Cricetulus griseus I79_013664 – Treacle protein

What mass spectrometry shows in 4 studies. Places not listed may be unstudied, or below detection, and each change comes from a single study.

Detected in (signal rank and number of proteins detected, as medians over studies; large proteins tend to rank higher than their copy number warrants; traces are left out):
* CHO-K1GS cells [#970 of 4700 (1 study)]
* CHO-K1 cells [#1600 of 4400 (3 studies, 1400 to 1600)]

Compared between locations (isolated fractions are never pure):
* small extracellular vesicles vs soluble host cell protein, late death phase, in Cricetulus griseus CHO-K1 cells: quantified only in HCP late death (n=2)